**RPS11B Small ribosomal subunit protein uS17y, Arabidopsis thaliana [O65569]**

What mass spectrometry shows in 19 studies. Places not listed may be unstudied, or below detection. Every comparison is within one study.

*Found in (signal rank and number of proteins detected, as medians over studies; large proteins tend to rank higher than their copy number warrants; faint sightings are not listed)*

• mature pollen: #690 of 3700 (1 study)
• embryo: #1100 of 1900 (1 study)
• root: #2200 of 4800 (3 studies, 460 to 2300)
• cell suspension culture: #2300 of 4800 (1 study)
• seed: #3200 of 7800 (1 study)
• cultured cells: #1900 of 2800 (1 study)
• whole plant: #2600 of 4900 (3 studies, 1600 to 2700)
• seedling: #3000 of 5400 (5 studies, 940 to 3900)

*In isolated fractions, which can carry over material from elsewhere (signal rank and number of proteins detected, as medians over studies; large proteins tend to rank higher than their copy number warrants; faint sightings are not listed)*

• leaf, endogenous peptides: #43 of 180 (1 study)

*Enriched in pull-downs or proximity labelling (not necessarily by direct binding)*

• SPL-GFP anti-GFP pull-down vs input, in anti-GFP pull-downs from nuclear extracts of induced inflorescences of Arabidopsis thaliana pSPL:SPL-GFP pAP1:AP1-GR ap1 cal plants at 9 days after induction vs nuclear extracts of induced inflorescences of Arabidopsis thaliana pSPL:SPL-GFP pAP1:AP1-GR ap1 cal plants at 9 days after induction: 5.1-fold (n=4)
• UV crosslinked vs non-crosslinked oligo(dT) capture, in oligo(dT) RNA interactome capture pull-downs from leaves of mature Arabidopsis thaliana Col-0 plants: quantified only in UV crosslinked (n=4)
• YFP-RH3 pull-down vs untransformed control, Pst DC3000 (HopZ1a) inoculated, in anti-GFP pull-downs from leaves of adult Arabidopsis thaliana plants inoculated with Pseudomonas syringae pv. tomato DC3000 (HopZ1a): 4.5-fold (n=3)